**Tudor domain-containing protein 3 (Tdrd3), Rattus norvegicus [Q66HC1]**

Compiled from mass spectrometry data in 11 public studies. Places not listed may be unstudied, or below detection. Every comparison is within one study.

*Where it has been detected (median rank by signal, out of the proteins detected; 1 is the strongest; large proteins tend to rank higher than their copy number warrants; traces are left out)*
- cardiomyocytes  no. 3200 of 5500 (1 study)
- INS-1E cells  no. 4400 of 10000 (1 study)
- heart primordium  no. 3800 of 7200 (1 study)
- spermatocytes  no. 3000 of 4300 (1 study)
- right atrium  no. 3700 of 5700 (1 study)
- heart  no. 4000 of 6500 (2 studies, 3700 to 4200)
- right ventricle  no. 3600 of 5300 (1 study)
- primitive heart tube  no. 4200 of 7100 (1 study)
- testis  no. 3800 of 5600 (1 study)
- bone marrow mesenchymal stromal cells  no. 4400 of 7300 (1 study)
- neurointermediate lobe of pituitary  no. 4900 of 7000 (1 study)

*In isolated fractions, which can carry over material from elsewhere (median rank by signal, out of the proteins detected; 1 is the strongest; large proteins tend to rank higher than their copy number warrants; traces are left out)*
- INS-1E cells, nucleus  no. 2800 of 9300 (1 study)

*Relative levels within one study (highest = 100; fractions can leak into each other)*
- fractions of INS-1E cells: nucleus 100, membranes 70, whole 48, cytoplasm 23

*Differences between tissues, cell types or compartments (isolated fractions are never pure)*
- cytoplasm vs total lysate, in Rattus norvegicus INS-1E cells: 2.6× lower (n=3)
- nucleus vs total lysate, in Rattus norvegicus INS-1E cells: 2× higher (n=3)

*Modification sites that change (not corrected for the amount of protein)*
- S535 phosphorylation (Q66HC1): DNP vs untreated, in differentiated rat L6 myotubes: 2× higher (n=4)
- S535 phosphorylation (Q66HC1): aripiprazole vs untreated, in differentiated rat L6 myotubes: 2.1× higher (n=4)
- S535 phosphorylation (Q66HC1): hyperosmotic stress vs untreated, in differentiated rat L6 myotubes: 3.6× higher (n=3)